Large ribosomal subunit protein uL14 (rplN), Vibrio cholerae

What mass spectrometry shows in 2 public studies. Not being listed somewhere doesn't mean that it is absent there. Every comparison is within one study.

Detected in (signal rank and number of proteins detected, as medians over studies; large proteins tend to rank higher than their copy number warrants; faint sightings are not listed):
* cultured cells; no. 87 of 2200 (1 study)

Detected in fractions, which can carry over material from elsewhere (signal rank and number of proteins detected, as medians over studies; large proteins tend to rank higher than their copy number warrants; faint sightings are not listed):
* cultured cells, membranes; no. 170 of 1700 (1 study)

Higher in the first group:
* luxO and hapR double knockout vs luxO knockout [Vibrio cholerae cells]: 1.6× (n=4)

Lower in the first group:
* rpoN knockout vs wild type [Vibrio cholerae cells]: 1.6× (n=4)
* luxO knockout vs wild type [Vibrio cholerae cells]: 1.5× (n=4)